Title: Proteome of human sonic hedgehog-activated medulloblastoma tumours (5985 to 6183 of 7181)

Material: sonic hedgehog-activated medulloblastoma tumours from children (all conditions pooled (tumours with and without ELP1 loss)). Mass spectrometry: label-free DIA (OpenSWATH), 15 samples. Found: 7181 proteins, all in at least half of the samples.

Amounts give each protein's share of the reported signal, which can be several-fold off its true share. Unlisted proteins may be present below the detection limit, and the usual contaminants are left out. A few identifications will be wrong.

- Zinc finger protein 358 (ZNF358) [Q9NW07] — 2 ppm, seen in 14 of 15
- TELO2-interacting protein 2 (TTI2) [Q6NXR4] — 2 ppm
- Tubulin--tyrosine ligase (TTL) [Q8NG68] — 2 ppm, seen in 14 of 15
- Prenylated Rab acceptor protein 1 (RABAC1) [Q9UI14] — 2 ppm, seen in 12 of 15
- GTPase IMAP family member 1 (GIMAP1) [Q8WWP7] — 2 ppm
- Ubiquitin-conjugating enzyme E2 J1 (UBE2J1) [Q9Y385] — 2 ppm
- Ribosomal RNA processing protein 1 homolog A (RRP1) [P56182] — 2 ppm, seen in 14 of 15
- CLK4-associating serine/arginine rich protein (CLASRP) [Q8N2M8] — 2 ppm, seen in 12 of 15
- N-alpha-acetyltransferase 20 (NAA20) [P61599] — 2 ppm, seen in 13 of 15
- Probable glutathione peroxidase 8 (GPX8) [Q8TED1] — 2 ppm, seen in 11 of 15
- Ceramide synthase 6 (CERS6) [Q6ZMG9] — 2 ppm
- Transmembrane and coiled-coil domains protein 1 (TMCC1) [O94876] — 2 ppm, seen in 11 of 15
- Large ribosomal subunit protein mL42 (MRPL42) [Q9Y6G3] — 2 ppm, seen in 12 of 15
- M-phase-specific PLK1-interacting protein (MPLKIP) [Q8TAP9] — 2 ppm
- Vacuolar fusion protein MON1 homolog B (MON1B) [Q7L1V2] — 2 ppm, seen in 14 of 15
- Lysine-specific demethylase 3A (KDM3A) [Q9Y4C1] — 2 ppm
- Dynein axonemal heavy chain 7 (DNAH7) [Q8WXX0] — 2 ppm, seen in 11 of 15
- E3 ubiquitin-protein ligase RNF181 (RNF181) [Q9P0P0] — 2 ppm, seen in 12 of 15
- Transcription factor SPT20 homolog (SUPT20H) [Q8NEM7] — 2 ppm, seen in 12 of 15
- Disintegrin and metalloproteinase domain-containing protein 9 (ADAM9) [Q13443] — 2 ppm, seen in 14 of 15
- Pleckstrin homology domain-containing family M member 2 (PLEKHM2) [Q8IWE5] — 2 ppm, seen in 14 of 15
- Serine dehydratase-like (SDSL) [Q96GA7] — 2 ppm
- Nucleolar protein 14 (NOP14) [P78316] — 2 ppm
- 3-beta-hydroxysteroid-Delta(8),Delta(7)-isomerase (EBP) [Q15125] — 2 ppm
- ADP-ribosylation factor-binding protein GGA3 (GGA3) [Q9NZ52] — 2 ppm
- Synapsin-3 (SYN3) [O14994] — 2 ppm, seen in 11 of 15
- Homeobox protein PKNOX1 (PKNOX1) [P55347] — 2 ppm
- Protein MIS12 homolog (MIS12) [Q9H081] — 2 ppm, seen in 11 of 15
- RNA-binding E3 ubiquitin-protein ligase MEX3C (MEX3C) [Q5U5Q3] — 2 ppm
- Phospholipid scramblase 4 (PLSCR4) [Q9NRQ2] — 2 ppm, seen in 9 of 15
- RelA-associated inhibitor (PPP1R13L) [Q8WUF5] — 2 ppm, seen in 13 of 15
- Inhibitor of growth protein 5 (ING5) [Q8WYH8] — 2 ppm
- Protein bicaudal D homolog 1 (BICD1) [Q96G01] — 2 ppm, seen in 14 of 15
- Forkhead box protein J3 (FOXJ3) [Q9UPW0] — 2 ppm, seen in 14 of 15
- UPF0538 protein C2orf76 (C2orf76) [Q3KRA6] — 2 ppm
- Succinate dehydrogenase [ubiquinone] cytochrome b small subunit, mitochondrial (SDHD) [O14521] — 2 ppm, seen in 13 of 15
- Nucleolar protein 4 (NOL4) [O94818] — 2 ppm
- Tyrosine-protein kinase Fer (FER) [P16591] — 2 ppm
- Lipopolysaccharide-binding protein (LBP) [P18428] — 2 ppm, seen in 11 of 15
- DnaJ homolog subfamily C member 21 (DNAJC21) [Q5F1R6] — 2 ppm, seen in 14 of 15
- Pygopus homolog 2 (PYGO2) [Q9BRQ0] — 2 ppm, seen in 11 of 15
- Diacylglycerol kinase alpha (DGKA) [P23743] — 2 ppm
- Ras GTPase-activating-like protein IQGAP3 (IQGAP3) [Q86VI3] — 1.9 ppm, seen in 13 of 15
- 2-(3-amino-3-carboxypropyl)histidine synthase subunit 1 (DPH1) [Q9BZG8] — 1.9 ppm, seen in 14 of 15
- Dehydrogenase/reductase SDR family member 4-like 2 (DHRS4L2) [Q6PKH6] — 1.9 ppm, seen in 12 of 15
- Krev interaction trapped protein 1 (KRIT1) [O00522] — 1.9 ppm
- Inner centromere protein (INCENP) [Q9NQS7] — 1.9 ppm, seen in 13 of 15
- Matrilin-2 (MATN2) [O00339] — 1.9 ppm, seen in 12 of 15
- Long-chain fatty acid transport protein 2 (SLC27A2) [O14975] — 1.9 ppm, seen in 13 of 15
- GTP-binding protein REM 2 (REM2) [Q8IYK8] — 1.9 ppm, seen in 10 of 15
- RCC1 domain-containing protein 1 (RCCD1) [A6NED2] — 1.9 ppm, seen in 10 of 15
- Pyridine nucleotide-disulfide oxidoreductase domain-containing protein 2 (PYROXD2) [Q8N2H3] — 1.9 ppm, seen in 10 of 15
- Phosphomannomutase 1 (PMM1) [Q92871] — 1.9 ppm, seen in 14 of 15
- Receptor expression-enhancing protein 1 (REEP1) [Q9H902] — 1.9 ppm, seen in 11 of 15
- Protein mono-ADP-ribosyltransferase PARP4 (PARP4) [Q9UKK3] — 1.9 ppm, seen in 14 of 15
- Large ribosomal subunit protein bL27m (MRPL27) [Q9P0M9] — 1.9 ppm, seen in 14 of 15
- Activating signal cointegrator 1 (TRIP4) [Q15650] — 1.9 ppm, seen in 14 of 15
- Allograft inflammatory factor 1 (AIF1) [P55008] — 1.9 ppm, seen in 14 of 15
- Lysine-specific demethylase 5B (KDM5B) [Q9UGL1] — 1.9 ppm, seen in 13 of 15
- GRIP and coiled-coil domain-containing protein 1 (GCC1) [Q96CN9] — 1.9 ppm, seen in 14 of 15
- Acyl-CoA (8-3)-desaturase (FADS1) [O60427] — 1.9 ppm, seen in 13 of 15
- E3 ubiquitin-protein transferase MAEA (MAEA) [Q7L5Y9] — 1.9 ppm
- Protein DENND6A (DENND6A) [Q8IWF6] — 1.9 ppm
- Centromere-associated protein E (CENPE) [Q02224] — 1.9 ppm, seen in 12 of 15
- Uridine-cytidine kinase-like 1 (UCKL1) [Q9NWZ5] — 1.9 ppm, seen in 13 of 15
- 72 kDa type IV collagenase (MMP2) [P08253] — 1.9 ppm, seen in 11 of 15
- Annexin A3 (ANXA3) [P12429] — 1.9 ppm, seen in 14 of 15
- Eukaryotic translation initiation factor 2 subunit 3B (EIF2S3B) [Q2VIR3] — 1.9 ppm
- WD repeat domain-containing protein 83 (WDR83) [Q9BRX9] — 1.9 ppm, seen in 14 of 15
- Enhancer of polycomb homolog 1 (EPC1) [Q9H2F5] — 1.9 ppm
- Rho guanine nucleotide exchange factor 10-like protein (ARHGEF10L) [Q9HCE6] — 1.9 ppm, seen in 14 of 15
- Serine/threonine-protein kinase 10 (STK10) [O94804] — 1.9 ppm
- Large ribosomal subunit protein uL16m (MRPL16) [Q9NX20] — 1.9 ppm
- AP-1 complex subunit sigma-2 (AP1S2) [P56377] — 1.9 ppm
- Dickkopf-related protein 3 (DKK3) [Q9UBP4] — 1.9 ppm, seen in 9 of 15
- Myomegalin (PDE4DIP) [Q5VU43] — 1.9 ppm
- TGF-beta-activated kinase 1 and MAP3K7-binding protein 2 (TAB2) [Q9NYJ8] — 1.9 ppm, seen in 11 of 15
- WD repeat-containing protein 55 (WDR55) [Q9H6Y2] — 1.9 ppm, seen in 13 of 15
- DNA-directed RNA polymerase I subunit RPA2 (POLR1B) [Q9H9Y6] — 1.9 ppm, seen in 13 of 15
- Mitochondrial transcription rescue factor 1 (MTRES1) [Q9P0P8] — 1.9 ppm, seen in 11 of 15
- Ras-related GTP-binding protein A (RRAGA) [Q7L523] — 1.9 ppm
- BET1 homolog (BET1) [O15155] — 1.9 ppm
- Probable ATP-dependent RNA helicase DHX37 (DHX37) [Q8IY37] — 1.9 ppm, seen in 14 of 15
- Forkhead box protein P1 (FOXP1) [Q9H334] — 1.9 ppm
- Anaphase-promoting complex subunit 4 (ANAPC4) [Q9UJX5] — 1.9 ppm
- Trophoblast glycoprotein (TPBG) [Q13641] — 1.9 ppm, seen in 13 of 15
- Bcl-2 homologous antagonist/killer (BAK1) [Q16611] — 1.9 ppm, seen in 10 of 15
- Thrombospondin-3 (THBS3) [P49746] — 1.9 ppm, seen in 13 of 15
- Broad substrate specificity ATP-binding cassette transporter ABCG2 (ABCG2) [Q9UNQ0] — 1.9 ppm
- Transmembrane protein 179B (TMEM179B) [Q7Z7N9] — 1.8 ppm, seen in 14 of 15
- PWWP domain-containing protein 2A (PWWP2A) [Q96N64] — 1.8 ppm
- E3 SUMO-protein ligase NSE2 (NSMCE2) [Q96MF7] — 1.8 ppm
- Unconventional myosin-Id (MYO1D) [O94832] — 1.8 ppm, seen in 11 of 15
- Cytosolic carboxypeptidase 1 (AGTPBP1) [Q9UPW5] — 1.8 ppm
- Protein yippee-like 5 (YPEL5) [P62699] — 1.8 ppm
- Polyisoprenoid diphosphate/phosphate phosphohydrolase PLPP6 (PLPP6) [Q8IY26] — 1.8 ppm, seen in 13 of 15
- CUE domain-containing protein 1 (CUEDC1) [Q9NWM3] — 1.8 ppm, seen in 13 of 15
- Ubiquitin-conjugating enzyme E2 E3 (UBE2E3) [Q969T4] — 1.8 ppm
- Exostosin-2 (EXT2) [Q93063] — 1.8 ppm, seen in 13 of 15
- SOSS complex subunit B1 (NABP2) [Q9BQ15] — 1.8 ppm, seen in 11 of 15
- Adhesion G protein-coupled receptor E5 (ADGRE5) [P48960] — 1.8 ppm, seen in 11 of 15
- Kinetochore protein NDC80 homolog (NDC80) [O14777] — 1.8 ppm, seen in 11 of 15
- General transcription factor IIH subunit 5 (GTF2H5) [Q6ZYL4] — 1.8 ppm, seen in 12 of 15
- Glutamate-rich protein 1 (ERICH1) [Q86X53] — 1.8 ppm
- DNA damage-binding protein 2 (DDB2) [Q92466] — 1.8 ppm, seen in 10 of 15
- WD repeat-containing protein 35 (WDR35) [Q9P2L0] — 1.8 ppm, seen in 14 of 15
- Dynein axonemal light chain 1 (DNAL1) [Q4LDG9] — 1.8 ppm
- Ribosomal protein S6 kinase alpha-1 (RPS6KA1) [Q15418] — 1.8 ppm, seen in 12 of 15
- RNA-binding protein PNO1 (PNO1) [Q9NRX1] — 1.8 ppm
- Solute carrier family 2, facilitated glucose transporter member 3 (SLC2A3) [P11169] — 1.8 ppm
- Large ribosomal subunit protein mL48 (MRPL48) [Q96GC5] — 1.8 ppm, seen in 11 of 15
- Glycerol kinase 2 (GK2) [Q14410] — 1.8 ppm
- Ral guanine nucleotide dissociation stimulator-like 2 (RGL2) [O15211] — 1.8 ppm, seen in 12 of 15
- Protein Jade-3 (JADE3) [Q92613] — 1.8 ppm, seen in 14 of 15
- Sorting nexin-24 (SNX24) [Q9Y343] — 1.8 ppm
- E3 ubiquitin-protein ligase synoviolin (SYVN1) [Q86TM6] — 1.8 ppm
- ADP-ribosylhydrolase ARH1 (ADPRH) [P54922] — 1.8 ppm, seen in 14 of 15
- Galectin-related protein (LGALSL) [Q3ZCW2] — 1.8 ppm, seen in 11 of 15
- Atrophin-1 (ATN1) [P54259] — 1.8 ppm
- Leucine-rich repeat and calponin homology domain-containing protein 2 (LRCH2) [Q5VUJ6] — 1.8 ppm, seen in 14 of 15
- Thioredoxin-like protein 4B (TXNL4B) [Q9NX01] — 1.8 ppm, seen in 13 of 15
- Translation factor GUF1, mitochondrial (GUF1) [Q8N442] — 1.8 ppm, seen in 13 of 15
- Uncharacterized protein C1orf50 (C1orf50) [Q9BV19] — 1.8 ppm, seen in 14 of 15
- DNA topoisomerase 3-beta-1 (TOP3B) [O95985] — 1.8 ppm, seen in 12 of 15
- Archaemetzincin-2 (AMZ2) [Q86W34] — 1.8 ppm, seen in 13 of 15
- Protein MTSS 2 (MTSS2) [Q765P7] — 1.8 ppm, seen in 13 of 15
- Glutathione S-transferase Mu 4 (GSTM4) [Q03013] — 1.8 ppm, seen in 12 of 15
- tRNA (carboxymethyluridine(34)-5-O)-methyltransferase ALKBH8 (ALKBH8) [Q96BT7] — 1.8 ppm, seen in 14 of 15
- ADP-ribosylation factor-like protein 5B (ARL5B) [Q96KC2] — 1.8 ppm, seen in 9 of 15
- Gamma-tubulin complex component 5 (TUBGCP5) [Q96RT8] — 1.8 ppm, seen in 11 of 15
- Serine/threonine-protein kinase tousled-like 1 (TLK1) [Q9UKI8] — 1.8 ppm, seen in 14 of 15
- Synaptosomal-associated protein 47 (SNAP47) [Q5SQN1] — 1.8 ppm, seen in 14 of 15
- UMP-CMP kinase 2, mitochondrial (CMPK2) [Q5EBM0] — 1.8 ppm, seen in 9 of 15
- Rap1 GTPase-activating protein 1 (RAP1GAP) [P47736] — 1.8 ppm, seen in 14 of 15
- MRN complex-interacting protein (MRNIP) [Q6NTE8] — 1.8 ppm, seen in 12 of 15
- Extracellular matrix protein 2 (ECM2) [O94769] — 1.7 ppm
- Transcription initiation factor TFIID subunit 1-like (TAF1L) [Q8IZX4] — 1.7 ppm
- Proto-oncogene c-Rel (REL) [Q04864] — 1.7 ppm, seen in 13 of 15
- E3 ubiquitin-protein ligase TRIM56 (TRIM56) [Q9BRZ2] — 1.7 ppm, seen in 13 of 15
- N-acylneuraminate-9-phosphatase (NANP) [Q8TBE9] — 1.7 ppm
- Ataxin-7-like protein 3B (ATXN7L3B) [Q96GX2] — 1.7 ppm, seen in 9 of 15
- TRAF family member-associated NF-kappa-B activator (TANK) [Q92844] — 1.7 ppm
- Neuroligin-3 (NLGN3) [Q9NZ94] — 1.7 ppm, seen in 8 of 15
- Protein LBH (LBH) [Q53QV2] — 1.7 ppm, seen in 8 of 15
- F-box only protein 38 (FBXO38) [Q6PIJ6] — 1.7 ppm
- Zinc fingers and homeoboxes protein 1 (ZHX1) [Q9UKY1] — 1.7 ppm, seen in 14 of 15
- Membralin (TMEM259) [Q4ZIN3] — 1.7 ppm, seen in 12 of 15
- RISC-loading complex subunit TARBP2 (TARBP2) [Q15633] — 1.7 ppm, seen in 14 of 15
- Rho GTPase-activating protein 23 (ARHGAP23) [Q9P227] — 1.7 ppm, seen in 14 of 15
- Vesicle-associated membrane protein 4 (VAMP4) [O75379] — 1.7 ppm, seen in 13 of 15
- Ceramide synthase 1 (CERS1) [P27544] — 1.7 ppm, seen in 14 of 15
- Choline/ethanolamine transporter FLVCR1 (FLVCR1) [Q9Y5Y0] — 1.7 ppm, seen in 12 of 15
- Transcription elongation factor A protein-like 1 (TCEAL1) [Q15170] — 1.7 ppm, seen in 13 of 15
- Phosphorylase b kinase regulatory subunit beta (PHKB) [Q93100] — 1.7 ppm
- Histone-lysine N-methyltransferase 2D (KMT2D) [O14686] — 1.7 ppm, seen in 14 of 15
- Dolichyldiphosphatase 1 (DOLPP1) [Q86YN1] — 1.7 ppm, seen in 14 of 15
- Disks large homolog 3 (DLG3) [Q92796] — 1.7 ppm, seen in 13 of 15
- Tetratricopeptide repeat protein 33 (TTC33) [Q6PID6] — 1.7 ppm, seen in 13 of 15
- E3 ubiquitin-protein ligase MGRN1 (MGRN1) [O60291] — 1.7 ppm
- Regulator of MON1-CCZ1 complex (RMC1) [Q96DM3] — 1.7 ppm, seen in 13 of 15
- MAGUK p55 subfamily member 2 (MPP2) [Q14168] — 1.7 ppm, seen in 13 of 15
- Arf-GAP with coiled-coil, ANK repeat and PH domain-containing protein 3 (ACAP3) [Q96P50] — 1.7 ppm
- Alpha-tocopherol transfer protein-like (TTPAL) [Q9BTX7] — 1.7 ppm
- Abscission/NoCut checkpoint regulator (ZFYVE19) [Q96K21] — 1.7 ppm
- UPF0488 protein C8orf33 (C8orf33) [Q9H7E9] — 1.7 ppm, seen in 13 of 15
- Wee1-like protein kinase (WEE1) [P30291] — 1.7 ppm, seen in 14 of 15
- Zinc finger protein 292 (ZNF292) [O60281] — 1.7 ppm
- Adhesion G-protein coupled receptor G4 (ADGRG4) [Q8IZF6] — 1.7 ppm, seen in 10 of 15
- Guanylate-binding protein 3 (GBP3) [Q9H0R5] — 1.7 ppm, seen in 11 of 15
- Mediator of RNA polymerase II transcription subunit 11 (MED11) [Q9P086] — 1.7 ppm
- Zinc finger protein with KRAB and SCAN domains 8 (ZKSCAN8) [Q15776] — 1.7 ppm, seen in 11 of 15
- Protein FAM117B (FAM117B) [Q6P1L5] — 1.7 ppm
- DENN domain-containing protein 5A (DENND5A) [Q6IQ26] — 1.7 ppm
- E3 ubiquitin-protein ligase TTC3 (TTC3) [P53804] — 1.7 ppm, seen in 10 of 15
- E3 ubiquitin-protein ligase Praja-1 (PJA1) [Q8NG27] — 1.7 ppm
- NAD kinase (NADK) [O95544] — 1.7 ppm, seen in 13 of 15
- Transcription factor MafF (MAFF) [Q9ULX9] — 1.7 ppm, seen in 11 of 15
- E3 ubiquitin-protein ligase AMFR (AMFR) [Q9UKV5] — 1.7 ppm
- Geranylgeranyl transferase type-2 subunit beta (RABGGTB) [P53611] — 1.7 ppm
- Proline-serine-threonine phosphatase-interacting protein 2 (PSTPIP2) [Q9H939] — 1.7 ppm, seen in 12 of 15
- Immunoglobulin superfamily member 3 (IGSF3) [O75054] — 1.7 ppm, seen in 10 of 15
- Guanine nucleotide exchange protein SMCR8 (SMCR8) [Q8TEV9] — 1.7 ppm, seen in 12 of 15
- Solute carrier family 35 member E1 (SLC35E1) [Q96K37] — 1.7 ppm
- Neuronal pentraxin receptor (NPTXR) [O95502] — 1.7 ppm, seen in 13 of 15
- Two pore channel protein 1 (TPCN1) [Q9ULQ1] — 1.7 ppm, seen in 14 of 15
- Serum amyloid P-component (APCS) [P02743] — 1.7 ppm
- Protein CLEC16A (CLEC16A) [Q2KHT3] — 1.7 ppm, seen in 14 of 15
- Signal peptidase complex catalytic subunit SEC11C (SEC11C) [Q9BY50] — 1.7 ppm, seen in 12 of 15
- LIX1-like protein (LIX1L) [Q8IVB5] — 1.7 ppm, seen in 13 of 15
- Protein phosphatase 1 regulatory subunit 1B (PPP1R1B) [Q9UD71] — 1.7 ppm, seen in 9 of 15
- 3-keto-steroid reductase/17-beta-hydroxysteroid dehydrogenase 7 (HSD17B7) [P56937] — 1.7 ppm
- Dimethyladenosine transferase 2, mitochondrial (TFB2M) [Q9H5Q4] — 1.7 ppm
- Tetratricopeptide repeat protein 8 (TTC8) [Q8TAM2] — 1.7 ppm, seen in 14 of 15
- Beta-1,3-galactosyltransferase 6 (B3GALT6) [Q96L58] — 1.7 ppm, seen in 14 of 15
- Metal transporter CNNM4 (CNNM4) [Q6P4Q7] — 1.7 ppm
- NEDD4-binding protein 2 (N4BP2) [Q86UW6] — 1.6 ppm, seen in 13 of 15
- DNA-directed RNA polymerase I subunit RPA43 (POLR1F) [Q3B726] — 1.6 ppm, seen in 14 of 15
- ATR-interacting protein (ATRIP) [Q8WXE1] — 1.6 ppm, seen in 14 of 15
- Raftlin (RFTN1) [Q14699] — 1.6 ppm, seen in 13 of 15